Title: 40S ribosomal protein S27-1, putative (LDBPK_363940) in Leishmania donovani

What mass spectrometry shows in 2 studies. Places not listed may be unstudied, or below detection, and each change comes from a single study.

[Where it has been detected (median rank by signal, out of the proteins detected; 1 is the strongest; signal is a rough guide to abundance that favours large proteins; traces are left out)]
- cultured cells | rank 490 of 5800 (2 studies, 310 to 680)
- axenic amastigotes | rank 660 of 2500 (1 study)

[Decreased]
- 24 h putrescine starvation vs putrescine-supplemented 0 h, in Leishmania donovani ornithine decarboxylase deletion (del-odc) promastigotes: 1.3× (n=3)
- 48 h putrescine starvation vs putrescine-supplemented 0 h, in Leishmania donovani ornithine decarboxylase deletion (del-odc) promastigotes: 1.7× (n=3)